Homo sapiens DTX1, E3 ubiquitin-protein ligase DTX1 [Q86Y01]

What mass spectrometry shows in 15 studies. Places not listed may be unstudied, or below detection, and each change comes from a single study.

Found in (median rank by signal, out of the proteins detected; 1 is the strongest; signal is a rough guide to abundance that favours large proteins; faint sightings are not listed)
  OCI-Ly1 cells [#3500 of 7900 (1 study)]
  Ramos cells [#3700 of 6700 (2 studies, 3400 to 4000)]
  Jurkat cells [#4400 of 7700 (1 study)]
  iPSC-derived dopaminergic neurons [#5100 of 8800 (1 study)]
  NALM-6 cells [#5500 of 8100 (1 study)]

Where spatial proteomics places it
  plasma membrane (UniProt gives cytoplasm and nucleus) [iNeurons]

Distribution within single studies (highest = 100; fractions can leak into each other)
  380 cells 100, DND-41 cells 73, TANOUE cells 69, MOLT-14 cells 68, down to NALM-16 cells 6

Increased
  10 µM TBBPS vs DMSO (4 days) — in vitro differentiated human SGBS adipocytes — 1.8x (n=4)

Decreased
  CTL019 CAR-T cells (3 days) vs no CAR-T cells, non-targeting control — human JeKo-1 mantle cell lymphoma cells with CRISPR activation — 7.5x (n=3)
  triciribine (24 h) vs DMSO (24 h) — human KASUMI-2 acute lymphoblastic leukemia cells — 1.4x (n=4)
  ZNF217 knockout vs wild type — human RC-K8 lymphoma cell clones — 2.5x (n=4)
  10 µM TBBPA vs DMSO (8 days) — in vitro differentiated human SGBS adipocytes — 2.5x (n=4)
  DOT1L inhibitor plus EZH2 inhibitor vs DMSO — human SU-DHL-6 diffuse large B cell lymphoma cells — 1.5x (n=4)

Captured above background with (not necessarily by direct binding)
  Myc-DTX1 pull-down vs empty vector — anti-Myc pull-downs from human HEK293 cells — quantified only in DTX1 (n=3)

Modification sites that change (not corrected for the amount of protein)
  S183 phosphorylation (Q86Y01): 30 min anti-IgM stimulation vs unstimulated, both with DMSO solvent — human BL-2 Burkitt lymphoma cells — 2.4x higher (n=2)
  S215 phosphorylation (Q86Y01): 30 min anti-IgM stimulation vs unstimulated, both with DMSO solvent — human BL-2 Burkitt lymphoma cells — 1.9x higher (n=2)
  S304 phosphorylation (Q86Y01): 30 min anti-IgM stimulation vs unstimulated, both with DMSO solvent — human BL-2 Burkitt lymphoma cells — 1.4x higher (n=2)
  S310 phosphorylation (Q86Y01): 30 min anti-IgM stimulation vs unstimulated, both with DMSO solvent — human BL-2 Burkitt lymphoma cells — 1.3x higher (n=2)